# Proteome of total peritoneal exudate cells from wild-type C57BL/6 mice (rows 1–527 of 4749)

Peritoneal exudate cells are the mixed population recovered by washing the mouse peritoneal cavity. They are dominated by resident macrophages and B cells, with a small fraction of connective tissue mast cells. Here the whole lysate of these cells from wild-type C57BL/6 mice was profiled as a reference for comparison with purified mast cells.

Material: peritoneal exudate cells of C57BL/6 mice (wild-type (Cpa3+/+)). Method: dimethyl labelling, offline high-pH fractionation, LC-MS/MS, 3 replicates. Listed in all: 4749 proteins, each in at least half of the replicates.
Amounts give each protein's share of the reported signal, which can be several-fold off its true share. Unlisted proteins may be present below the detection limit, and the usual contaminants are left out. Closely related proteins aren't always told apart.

gene,name,amount (ppm)
H4c1,Histone H4,37000
Actg1,"Actin, cytoplasmic 2",31000
Ahnak,AHNAK nucleoprotein,22000
Hist1h2bp/H2bc12/H2bc4/…,Histone H2B type 1-P,19000
H1-4,Histone H1.4,15000
H3-3a/H3c2/H3c1/…,Histone H3.3,15000
Vim,Vimentin,14000
Flnb,Filamin-B,13000
Alox15,Polyunsaturated fatty acid lipoxygenase ALOX15,11000
Myh9,Myosin-9,9600
Tln1,Talin-1,8300
Eno1,Alpha-enolase,7800
Gapdhrt,Glyceraldehyde-3-phosphate dehydrogenase,7300
H1-2,Histone H1.2,7200
Itgb2,Integrin beta-2,6900
H2ac12/H2aj/H2ac20/…,Histone H2A type 1-H,6800
Hspa8,Heat shock cognate 71 kDa protein,6700
Flna,Filamin-A,6500
Fn1,Fibronectin,6500
Hspa5,Endoplasmic reticulum chaperone BiP,6300
Pdia3,Protein disulfide-isomerase A3,6100
Eef1a1,Elongation factor 1-alpha 1,5500
Cpa3,Mast cell carboxypeptidase A,5500
Msn,Moesin,5500
Hsp90ab1,Heat shock protein HSP 90-beta,5300
H1-5,Histone H1.5,5200
Tagln2,Transgelin-2,5100
Coro1a,Coronin-1A,5000
Lcp1,Plastin-2,4900
Anxa2,Annexin A2,4700
Ppia,Peptidyl-prolyl cis-trans isomerase A,4500
Cfl1,Cofilin-1,4400
Itgam,Integrin alpha-M,4400
Aldh2,"Aldehyde dehydrogenase, mitochondrial",3900
Tkt,Transketolase,3900
Ftl1,Ferritin light chain 1,3900
Lmnb1,Lamin-B1,3800
Sptan1,"Spectrin alpha chain, non-erythrocytic 1",3600
Aldoa,Fructose-bisphosphate aldolase A,3500
Ldha,L-lactate dehydrogenase A chain,3500
P4hb,Protein disulfide-isomerase,3400
Cma1,Chymase,3400
Apoe,Apolipoprotein E,3300
Rps27a/Uba52/Ubb/…,Ubiquitin-ribosomal protein eS31 fusion protein,3300
Cotl1,Coactosin-like protein,3200
Tpm3-rs7,"Tropomyosin 3, related sequence 7",3200
Lsp1,Lymphocyte-specific protein 1,3200
Ywhaz,14-3-3 protein zeta/delta,3100
Eef2,Elongation factor 2,3100
Hnrnpa2b1,Heterogeneous nuclear ribonucleoproteins A2/B1,3100
Atp5f1a,"ATP synthase F(1) complex subunit alpha, mitochondrial",3000
Lmna,Prelamin-A/C,3000
Pkm,Pyruvate kinase PKM,3000
Alb,Albumin,3000
Capg,Macrophage-capping protein,3000
Iqgap1,Ras GTPase-activating-like protein IQGAP1,2900
Hsp90b1,Endoplasmin,2900
Mdh1,"Malate dehydrogenase, cytoplasmic",2900
Serpinb2,"Plasminogen activator inhibitor 2, macrophage",2800
Plec,Plectin,2800
Calr,Calreticulin,2700
Sptbn1,"Spectrin beta chain, non-erythrocytic 1",2700
Cltc,Clathrin heavy chain 1,2700
Gda,Guanine deaminase,2700
Anxa6,Annexin A6,2700
Atp5f1b,"ATP synthase F(1) complex catalytic subunit beta, mitochondrial",2600
Ywhae,14-3-3 protein epsilon,2500
Mcpt4,Mast cell protease 4,2500
Pfn1,Profilin-1,2500
Padi4,Protein-arginine deiminase type-4,2500
Pdia4,Protein disulfide-isomerase A4,2500
Taldo1,Transaldolase,2500
Capzb,F-actin-capping protein subunit beta,2300
Idh1,Isocitrate dehydrogenase [NADP] cytoplasmic,2300
Samhd1,Deoxynucleoside triphosphate triphosphohydrolase SAMHD1,2300
Tubb4b/Tubb4a,Tubulin beta-4B chain,2300
Glud1,"Glutamate dehydrogenase 1, mitochondrial",2300
Cap1,Adenylyl cyclase-associated protein 1,2200
Prdx1,Peroxiredoxin-1,2200
Nme2,Nucleoside diphosphate kinase B,2200
Rpl23a,Large ribosomal subunit protein uL23,2100
Actr3,Actin-related protein 3,2000
Ncl,Nucleolin,2000
Macroh2a1,Core histone macro-H2A.1,1900
Fabp4,"Fatty acid-binding protein, adipocyte",1900
H1-1,Histone H1.1,1900
Rplp2,Large ribosomal subunit protein P2,1800
Psap,Prosaposin,1800
Rac2,Ras-related C3 botulinum toxin substrate 2,1800
Tuba1c,Tubulin alpha-1C chain,1800
Hspd1,"60 kDa heat shock protein, mitochondrial",1800
Rrbp1,Ribosome-binding protein 1,1800
Ctsd,Cathepsin D,1800
Rps8,Small ribosomal subunit protein eS8,1800
Hnrnpu,Heterogeneous nuclear ribonucleoprotein U,1800
Dync1h1,Cytoplasmic dynein 1 heavy chain 1,1700
F13a1,Coagulation factor XIII A chain,1700
Hmgb1,High mobility group protein B1,1700
Psme1,Proteasome activator complex subunit 1,1600
Hcls1,Hematopoietic lineage cell-specific protein,1600
Slc25a5,ADP/ATP translocase 2,1600
Mdh2,"Malate dehydrogenase, mitochondrial",1600
Ppib,Peptidyl-prolyl cis-trans isomerase B,1600
Cybb,NADPH oxidase 2,1600
Rps18,Small ribosomal subunit protein uS13,1600
Rps3a,Small ribosomal subunit protein eS1,1600
S100a6,Protein S100-A6,1600
Fth1,Ferritin heavy chain,1500
Rps3,Small ribosomal subunit protein uS3,1500
Arpc2,Actin-related protein 2/3 complex subunit 2,1500
Acly,ATP-citrate synthase,1500
Anxa3,Annexin A3,1500
Npm1,Nucleophosmin,1500
Vcp,Transitional endoplasmic reticulum ATPase,1400
Anp32a,Acidic leucine-rich nuclear phosphoprotein 32 family member A,1400
Rpl7a,Large ribosomal subunit protein eL8,1400
Prdx5,"Peroxiredoxin-5, mitochondrial",1400
Eef1d,Elongation factor 1-delta,1400
Uba1,Ubiquitin-like modifier-activating enzyme 1,1400
Eif4a1,Eukaryotic initiation factor 4A-I,1400
Anxa1,Annexin A1,1400
Hnrnpk,Heterogeneous nuclear ribonucleoprotein K,1400
Actb,"Actin, beta",1400
Sod1,Superoxide dismutase [Cu-Zn],1400
Akr1b1,Aldo-keto reductase family 1 member B1,1300
Cct8,T-complex protein 1 subunit theta,1300
Rpl6,Large ribosomal subunit protein eL6,1300
Gdi2,Rab GDP dissociation inhibitor beta,1300
Serpinb1a,Leukocyte elastase inhibitor A,1300
Arhgdia,Rho GDP-dissociation inhibitor 1,1300
Crip1,Cysteine-rich protein 1,1300
Ighm,Immunoglobulin heavy constant mu,1300
Gimap4,GTPase IMAP family member 4,1300
Rpl18,Large ribosomal subunit protein eL18,1300
Lrp1,Prolow-density lipoprotein receptor-related protein 1,1300
Set,Protein SET,1200
Ehd1,EH domain-containing protein 1,1200
Ptpn6,Tyrosine-protein phosphatase non-receptor type 6,1200
Txn,Thioredoxin,1200
Aco2,"Aconitate hydratase, mitochondrial",1200
Canx,Calnexin,1200
Arpc1b,Actin-related protein 2/3 complex subunit 1B,1200
Myl6,Myosin light polypeptide 6,1200
Rpl13,Large ribosomal subunit protein eL13,1200
Ywhab,14-3-3 protein beta/alpha,1200
Snx2,Sorting nexin-2,1200
Rpl7,Large ribosomal subunit protein uL30,1200
Lyz2,Lysozyme C-2,1100
Stip1,Stress-induced-phosphoprotein 1,1100
Sfpq,"Splicing factor, proline- and glutamine-rich",1100
Rps2,Small ribosomal subunit protein uS5,1100
Tpi1,Triosephosphate isomerase,1100
Pygl,"Glycogen phosphorylase, liver form",1100
Rpl28,Large ribosomal subunit protein eL28,1100
Wdr1,WD repeat-containing protein 1,1100
Rpl5,Large ribosomal subunit protein uL18,1100
Actr2,Actin-related protein 2,1100
Myh1,Myosin-1,1100
Gpx1,Glutathione peroxidase 1,1100
Rpsa,Small ribosomal subunit protein uS2,1100
Gnai2,Guanine nucleotide-binding protein G(i) subunit alpha-2,1100
Rpl10a,Large ribosomal subunit protein uL1,1100
Hnrnpd,Heterogeneous nuclear ribonucleoprotein D0,1100
Cndp2,Cytosolic non-specific dipeptidase,1100
Rps16,Small ribosomal subunit protein uS9,1100
Pgk1,Phosphoglycerate kinase 1,1100
Actn4,Alpha-actinin-4,1100
Numa1,Nuclear mitotic apparatus protein 1,1100
Gm20425,,1000
Myl1,"Myosin light chain 1/3, skeletal muscle isoform",1000
Rpl4,Large ribosomal subunit protein uL4,1000
Pyhin1/Ifi214,Pyrin and HIN domain-containing protein 1,1000
Hspa4,Heat shock 70 kDa protein 4,1000
Hmgb2,High mobility group protein B2,1000
Hnrnpa3,Heterogeneous nuclear ribonucleoprotein A3,980
Rps9,Small ribosomal subunit protein uS4,980
Hspa9,"Stress-70 protein, mitochondrial",970
Rps11,Small ribosomal subunit protein uS17,950
Rpl8,Large ribosomal subunit protein uL2,950
Arhgdib,Rho GDP-dissociation inhibitor 2,940
Rplp0,Large ribosomal subunit protein uL10,940
Anxa5,Annexin A5,940
Hsp90aa1,Heat shock protein HSP 90-alpha,940
Pcbp1,Poly(rC)-binding protein 1,940
Sub1,Activated RNA polymerase II transcriptional coactivator p15,930
Rpl12,Large ribosomal subunit protein uL11,920
Vars1,Valine--tRNA ligase,920
Rap1b,Ras-related protein Rap-1b,920
Hnrnpm,Heterogeneous nuclear ribonucleoprotein M,910
Rps25,Small ribosomal subunit protein eS25,910
Ran,GTP-binding nuclear protein Ran,900
Rps19,Small ribosomal subunit protein eS19,900
Prdx6,Peroxiredoxin-6,900
Rnh1,Ribonuclease inhibitor,900
Pgd,"6-phosphogluconate dehydrogenase, decarboxylating",890
Parp1,Poly [ADP-ribose] polymerase 1,880
C4b,Complement C4-B,880
Ahcy,Adenosylhomocysteinase,880
Rpl27,Large ribosomal subunit protein eL27,870
Rps14,Small ribosomal subunit protein uS11,870
Hspe1,"10 kDa heat shock protein, mitochondrial",860
Fermt3,Fermitin family homolog 3,860
Rab11b/Rab11a,Ras-related protein Rab-11B,850
Gm7293,Glyceraldehyde-3-phosphate dehydrogenase,850
Hnrnpl,Heterogeneous nuclear ribonucleoprotein L,840
Prg4,,840
Ywhag,14-3-3 protein gamma,840
Nsf,Vesicle-fusing ATPase,830
Cct2,T-complex protein 1 subunit beta,830
Dpysl2,Dihydropyrimidinase-related protein 2,830
Clic1,Chloride intracellular channel protein 1,830
Ckb,Creatine kinase B-type,820
Hadha,"Trifunctional enzyme subunit alpha, mitochondrial",810
Rpl3,Large ribosomal subunit protein uL3,800
Arpc4,Actin-related protein 2/3 complex subunit 4,800
Thbs1,Thrombospondin-1,800
Fabp5,Fatty acid-binding protein 5,790
Ywhah,14-3-3 protein eta,790
Fus,RNA-binding protein FUS,780
Acta1/Actc1/Acta2/…,"Actin, alpha skeletal muscle",780
Ddx17,Probable ATP-dependent RNA helicase DDX17,780
Hp1bp3,Heterochromatin protein 1-binding protein 3,780
Ptprc,Receptor-type tyrosine-protein phosphatase C,770
Hdgf,Hepatoma-derived growth factor,770
Ywhaq,14-3-3 protein theta,770
Rpn1,Dolichyl-diphosphooligosaccharide--protein glycosyltransferase subunit 1,770
Grn,Progranulin,770
Dock2,Dedicator of cytokinesis protein 2,770
Pabpc1,Polyadenylate-binding protein 1,770
Gpi,Glucose-6-phosphate isomerase,770
Rhoa,Transforming protein RhoA,770
Rpl24,Large ribosomal subunit protein eL24,760
Hexb,Beta-hexosaminidase subunit beta,760
Rab7a,Ras-related protein Rab-7a,760
Snx5,Sorting nexin-5,750
Myl11,Myosin regulatory light chain 11,730
H2az2/H2az1,Histone H2A.V,730
Rps12,Small ribosomal subunit protein eS12,730
Pml,Protein PML,730
Myof,Myoferlin,720
Rpl31,Large ribosomal subunit protein eL31,720
Cyba,Cytochrome b-245 light chain,720
Rab1a,Ras-related protein Rab-1A,710
Cdc42,Cell division control protein 42 homolog,710
Sumo2,Small ubiquitin-related modifier 2,710
Eif5a/Eif5a2,Eukaryotic translation initiation factor 5A-1,700
Arg1,Arginase-1,700
Myl12b/Myl9,Myosin regulatory light chain 12B,700
Rpl13a,Large ribosomal subunit protein uL13,690
Got2,"Aspartate aminotransferase, mitochondrial",690
Uqcrc2,"Cytochrome b-c1 complex subunit 2, mitochondrial",690
Park7,Parkinson disease protein 7 homolog,690
Rpl10/Rpl10l,Large ribosomal subunit protein uL16,680
Tpm3,"Tropomyosin 3, gamma",680
Rps4x,Small ribosomal subunit protein eS4,680
Cct6a,T-complex protein 1 subunit zeta,680
Hk1,Hexokinase-1,670
Hnrnpc,Heterogeneous nuclear ribonucleoproteins C1/C2,670
Tcp1,T-complex protein 1 subunit alpha,670
Pdia6,Protein disulfide-isomerase A6,670
Vwa5a,von Willebrand factor A domain-containing protein 5A,660
Nop56,Nucleolar protein 56,650
Rpl32,Large ribosomal subunit protein eL32,650
Ddx5,Probable ATP-dependent RNA helicase DDX5,650
Idh2,"Isocitrate dehydrogenase [NADP], mitochondrial",650
Uggt1,UDP-glucose:glycoprotein glucosyltransferase 1,640
Pdcd6ip,Programmed cell death 6-interacting protein,640
Blvrb,Flavin reductase (NADPH),630
Rpl14,Large ribosomal subunit protein eL14,630
Rpl19,Large ribosomal subunit protein eL19,630
Atp2a3,Sarcoplasmic/endoplasmic reticulum calcium ATPase 3,620
Eef1g,Elongation factor 1-gamma,620
G6pdx,Glucose-6-phosphate 1-dehydrogenase X,620
Psma7,Proteasome subunit alpha type-7,620
Xdh,Xanthine dehydrogenase/oxidase,620
Serpinb6,Serpin B6,610
Hnrnpa1,Heterogeneous nuclear ribonucleoprotein A1,610
Tubb5,Tubulin beta-5 chain,610
Mecp2,Methyl-CpG-binding protein 2,610
Sh3bgrl3,SH3 domain-binding glutamic acid-rich-like protein 3,610
Khsrp,Far upstream element-binding protein 2,600
Rpl26,Large ribosomal subunit protein uL24,600
Atic,Bifunctional purine biosynthesis protein ATIC,600
Serbp1,SERPINE1 mRNA-binding protein 1,600
Msr1,Macrophage scavenger receptor types I and II,600
Acadl,"Long-chain specific acyl-CoA dehydrogenase, mitochondrial",600
Psme2,Proteasome activator complex subunit 2,600
Ecm1,Extracellular matrix protein 1,600
Ctsb,Cathepsin B,600
Sri,Sorcin,600
Rpl17,Large ribosomal subunit protein uL22,590
Rpl35,Large ribosomal subunit protein uL29,590
Immt,MICOS complex subunit Mic60,590
Ezr,Ezrin,590
Rps6,Small ribosomal subunit protein eS6,590
Rpl27a,Large ribosomal subunit protein uL15,590
Lmnb2,Lamin-B2,580
Lgals1,Galectin-1,580
Vcl,Vinculin,570
Dbnl,Drebrin-like protein,570
H2-D1/H2-L,"H-2 class I histocompatibility antigen, D-B alpha chain",570
Rbmxl1,"RNA binding motif protein, X-linked-like-1",570
Tufm,"Elongation factor Tu, mitochondrial",570
Krt19,"Keratin, type I cytoskeletal 19",570
Rack1,Small ribosomal subunit protein RACK1,570
Cct7,T-complex protein 1 subunit eta,570
Lbr,Delta(14)-sterol reductase LBR,570
Plek,Pleckstrin,560
Cct5,T-complex protein 1 subunit epsilon,560
Mybbp1a,Myb-binding protein 1A,560
Tcof1,Treacle protein,560
Cs,"Citrate synthase, mitochondrial",560
Atp1a1,Sodium/potassium-transporting ATPase subunit alpha-1,560
Sfn,14-3-3 protein sigma,550
Rps20,Small ribosomal subunit protein uS10,550
Hnrnpf,Heterogeneous nuclear ribonucleoprotein F,550
Rps5,Small ribosomal subunit protein uS7,550
Nono,Non-POU domain-containing octamer-binding protein,540
Srsf1,Serine/arginine-rich splicing factor 1,540
Rps27l,Small ribosomal subunit protein eS27-like,540
Snd1,Staphylococcal nuclease domain-containing protein 1,540
Pycard,Apoptosis-associated speck-like protein containing a CARD,530
Ap2b1,AP-2 complex subunit beta,530
Itga6,Integrin alpha-6,530
Eea1,Early endosome antigen 1,530
Cct4,T-complex protein 1 subunit delta,530
Apex1,DNA repair nuclease/redox regulator APEX1,520
Bin2,Bridging integrator 2,520
Lta4h,Leukotriene A-4 hydrolase,520
Capza2,F-actin-capping protein subunit alpha-2,520
Cct3,T-complex protein 1 subunit gamma,520
Rpl23,Large ribosomal subunit protein uL14,520
Hnrnpul2,Heterogeneous nuclear ribonucleoprotein U-like protein 2,520
Smc1a,Structural maintenance of chromosomes protein 1A,510
Ddx39b,Spliceosome RNA helicase Ddx39b,510
Cox5b,"Cytochrome c oxidase subunit 5B, mitochondrial",510
Syk,Tyrosine-protein kinase SYK,510
Psma4,Proteasome subunit alpha type-4,510
Gmfg,Glia maturation factor gamma,510
Hadhb,"Trifunctional enzyme subunit beta, mitochondrial",510
Ppp2r1a,Serine/threonine-protein phosphatase 2A 65 kDa regulatory subunit A alpha isoform,500
Anxa11,Annexin A11,500
Hdlbp,Vigilin,500
Anxa4,Annexin A4,500
Hyou1,Hypoxia up-regulated protein 1,500
Tppp3,Tubulin polymerization-promoting protein family member 3,490
Clta,Clathrin light chain A,490
Snu13,NHP2-like protein 1,490
Septin11,Septin-11,490
Ckap4,Cytoskeleton-associated protein 4,490
Alyref,THO complex subunit 4,480
Ssb,Lupus La protein homolog,480
Pgam1,Phosphoglycerate mutase 1,480
Itgb1,Integrin beta-1,480
Rpl11,Large ribosomal subunit protein uL5,470
Rpl15,Large ribosomal subunit protein eL15,470
Srsf3,Serine/arginine-rich splicing factor 3,470
Swap70,Switch-associated protein 70,470
Sdha,"Succinate dehydrogenase [ubiquinone] flavoprotein subunit, mitochondrial",470
Ptgis,Prostacyclin synthase,470
St13,Hsc70-interacting protein,470
Pak2,Serine/threonine-protein kinase PAK 2,470
Snrpd2,Small nuclear ribonucleoprotein Sm D2,460
Psma6,Proteasome subunit alpha type-6,460
Rpl18a,Large ribosomal subunit protein eL20,460
Etfb,Electron transfer flavoprotein subunit beta,460
Rpl36a,Large ribosomal subunit protein eL42,460
Dhx9,ATP-dependent RNA helicase A,450
Rpl35a,Large ribosomal subunit protein eL33,450
Sh3kbp1,SH3 domain-containing kinase-binding protein 1,450
Map4,Microtubule-associated protein 4,450
Vdac2,Non-selective voltage-gated ion channel VDAC2,450
Pitpna,Phosphatidylinositol transfer protein alpha isoform,440
Dbi,Acyl-CoA-binding protein,440
Ctsz,Cathepsin Z,440
Hint1,Adenosine 5'-monophosphoramidase HINT1,440
Prdx4,Peroxiredoxin-4,440
Pebp1,Phosphatidylethanolamine-binding protein 1,440
Arpc3,Actin-related protein 2/3 complex subunit 3,440
Acaa2,"3-ketoacyl-CoA thiolase, mitochondrial",440
Tpr,Nucleoprotein TPR,440
Prdx2,Peroxiredoxin-2,440
Arf2,ADP-ribosylation factor 2,440
Etfa,"Electron transfer flavoprotein subunit alpha, mitochondrial",440
Ybx1,Y-box-binding protein 1,440
Bcap31,B-cell receptor-associated protein 31,430
S100a4,Protein S100-A4,430
Rnpep,Aminopeptidase B,430
Dars1,"Aspartate--tRNA ligase, cytoplasmic",430
Man2b1,Lysosomal alpha-mannosidase,430
Gbp2b,Guanylate binding protein 1,420
Tmod3,Tropomodulin-3,420
Slc25a3,Solute carrier family 25 member 3,420
Sarnp,SAP domain-containing ribonucleoprotein,420
Fubp1,Far upstream element-binding protein 1,420
Cyfip1,Cytoplasmic FMR1-interacting protein 1,420
Esyt1,Extended synaptotagmin-1,420
Kif5b,Kinesin-1 heavy chain,420
Uso1,General vesicular transport factor p115,420
Sqor,"Sulfide:quinone oxidoreductase, mitochondrial",420
Atp5pf,"ATP synthase peripheral stalk subunit F6, mitochondrial",420
Vps35,Vacuolar protein sorting-associated protein 35,420
Arpc5,Actin-related protein 2/3 complex subunit 5,420
Raly,RNA-binding protein Raly,410
Uqcrc1,"Cytochrome b-c1 complex subunit 1, mitochondrial",410
Rab14,Ras-related protein Rab-14,410
Ttc39b,Tetratricopeptide repeat protein 39B,410
Arf5,ADP-ribosylation factor 5,410
Smc3,Structural maintenance of chromosomes protein 3,410
Arhgef1,Rho guanine nucleotide exchange factor 1,410
Rpl9,Large ribosomal subunit protein uL6,410
Rps13,Small ribosomal subunit protein uS15,400
Emilin2,EMILIN-2,400
Iqgap2,Ras GTPase-activating-like protein IQGAP2,400
Add1,Alpha-adducin,400
Tmpo,"Lamina-associated polypeptide 2, isoforms alpha/zeta",400
Copa,Coatomer subunit alpha,400
Tpm4,Tropomyosin alpha-4 chain,400
Macf1,Microtubule-actin crosslinking factor 1,400
Stx7,Syntaxin-7,400
Pa2g4,Proliferation-associated protein 2G4,400
Vamp8,Vesicle-associated membrane protein 8,390
Hnrnpab,Heterogeneous nuclear ribonucleoprotein A/B,390
Erp29,Endoplasmic reticulum resident protein 29,390
Cox4i1,"Cytochrome c oxidase subunit 4 isoform 1, mitochondrial",390
Rps7,Small ribosomal subunit protein eS7,390
Atp5c1,ATP synthase subunit gamma,390
Eif3a,Eukaryotic translation initiation factor 3 subunit A,390
Cd74,H-2 class II histocompatibility antigen gamma chain,390
Il16,Pro-interleukin-16,390
Psma5,Proteasome subunit alpha type-5,390
Phb2,Prohibitin-2,390
Psmb4,Proteasome subunit beta type-4,380
Rps26,Small ribosomal subunit protein eS26,380
Snrnp200,U5 small nuclear ribonucleoprotein 200 kDa helicase,380
Atp5pb,"ATP synthase peripheral stalk subunit b, mitochondrial",380
Lamp1,Lysosome-associated membrane glycoprotein 1,380
Septin7,Septin,380
Tpm2,Tropomyosin beta chain,380
Dnm2,Dynamin-2,380
Anxa7,Annexin A7,380
Fmnl1,Formin-like protein 1,380
Gvin1,Interferon-induced very large GTPase 1,370
Eprs1,Bifunctional glutamate/proline--tRNA ligase,370
Phb1,Prohibitin 1,370
Arhgap45,Rho GTPase-activating protein 45,370
Bin1,Myc box-dependent-interacting protein 1,370
Atp5pd,"ATP synthase peripheral stalk subunit d, mitochondrial",370
Phgdh,D-3-phosphoglycerate dehydrogenase,370
Cryl1,Lambda-crystallin homolog,370
Cfp,Properdin,370
Cat,Catalase,360
Atp2a2,Sarcoplasmic/endoplasmic reticulum calcium ATPase 2,360
Rpl22,Large ribosomal subunit protein eL22,360
Gnb1,Guanine nucleotide-binding protein G(I)/G(S)/G(T) subunit beta-1,360
Aldh9a1,4-trimethylaminobutyraldehyde dehydrogenase,360
Engase,Cytosolic endo-beta-N-acetylglucosaminidase,360
Atp5po,"ATP synthase peripheral stalk subunit OSCP, mitochondrial",360
Sf3b2,Splicing factor 3B subunit 2,360
Adgre1,Adhesion G protein-coupled receptor E1,360
Acat1,"Acetyl-CoA acetyltransferase, mitochondrial",360
Calu,Calumenin,360
Alox5,Polyunsaturated fatty acid 5-lipoxygenase,350
Rpl38,Large ribosomal subunit protein eL38,350
Rpl36,Large ribosomal subunit protein eL36,350
Prkcsh,Glucosidase 2 subunit beta,350
Kpnb1,Importin subunit beta-1,350
Ap2a2,AP-2 complex subunit alpha-2,350
Gstm1,Glutathione S-transferase Mu 1,350
Ganab,Neutral alpha-glucosidase AB,340
Cyb5r3,NADH-cytochrome b5 reductase 3,340
Rps15a,Small ribosomal subunit protein uS8,340
Ptbp1,Polypyrimidine tract-binding protein 1,340
H1-0,Histone H1.0,340
Plcg2,"1-phosphatidylinositol 4,5-bisphosphate phosphodiesterase gamma-2",340
Myo1g,Unconventional myosin-Ig,340
Rpl30,Large ribosomal subunit protein eL30,340
Coro1b,Coronin-1B,340
Mtco2,Cytochrome c oxidase subunit 2,340
Capn1,Calpain-1 catalytic subunit,340
Rab5c,Ras-related protein Rab-5C,340
Rpl34,Large ribosomal subunit protein eL34,340
Alox5ap,Arachidonate 5-lipoxygenase-activating protein,340
Pepd,Xaa-Pro dipeptidase,340
Efhd2,EF-hand domain-containing protein D2,340
Eif4b,Eukaryotic translation initiation factor 4B,330
Tardbp,TAR DNA-binding protein 43,330
Grb2,Growth factor receptor-bound protein 2,330
Rtcb,RNA-splicing ligase RtcB homolog,330
Actbl2,Beta-actin-like protein 2,330
Pdlim1,PDZ and LIM domain protein 1,330
Vdac1,Non-selective voltage-gated ion channel VDAC1,330
Ogdh,2-oxoglutarate dehydrogenase complex component E1,330
Sf3b1,Splicing factor 3B subunit 1,330
Apbb1ip,Amyloid beta A4 precursor protein-binding family B member 1-interacting protein,330
Nucb2,Nucleobindin-2,330
S100a10,Protein S100-A10,330
Copb1,Coatomer subunit beta,330
Ddx21,Nucleolar RNA helicase 2,320
Psmc2,26S proteasome regulatory subunit 7,320
Gpd1l,Glycerol-3-phosphate dehydrogenase 1-like protein,320
Cyrib,CYFIP-related Rac1 interactor B,320
Dek,Protein DEK,320
Diaph1,Protein diaphanous homolog 1,320
Sf3a1,Splicing factor 3A subunit 1,320
Acadvl,"Very long-chain specific acyl-CoA dehydrogenase, mitochondrial",320
Nans,N-acetylneuraminate-9-phosphate synthase,320
Mapre1,Microtubule-associated protein RP/EB family member 1,320
Prpf8,Pre-mRNA-processing-splicing factor 8,320
Tpsb2,Tryptase beta-2,320
Hnrnph1,Heterogeneous nuclear ribonucleoprotein H,320
Cbx3,Chromobox protein homolog 3,320
Add3,Gamma-adducin,320
Psma3,Proteasome subunit alpha type-3,310
Tnnt3,"Troponin T, fast skeletal muscle",310
Rps10,Small ribosomal subunit protein eS10,310
Sdhb,"Succinate dehydrogenase [ubiquinone] iron-sulfur subunit, mitochondrial",310
Rps21,Small ribosomal subunit protein eS21,310
Glb1,Beta-galactosidase,310
Ms4a1,B-lymphocyte antigen CD20,310
Ddx1,ATP-dependent RNA helicase DDX1,310
Arcn1,Coatomer subunit delta,310
C1qb,Complement C1q subcomponent subunit B,310
Mapk1,Mitogen-activated protein kinase 1,300
Nop58,Nucleolar protein 58,300
Scpep1,Retinoid-inducible serine carboxypeptidase,300
Ptges3,Prostaglandin E synthase 3,300

Near the top are the leukocyte integrins Itgam and Itgb2 and the lipoxygenase Alox15, which is characteristic of resident peritoneal macrophages. Mast cell carboxypeptidase A and chymase are also detectable, consistent with a minor mast cell population in the lavage.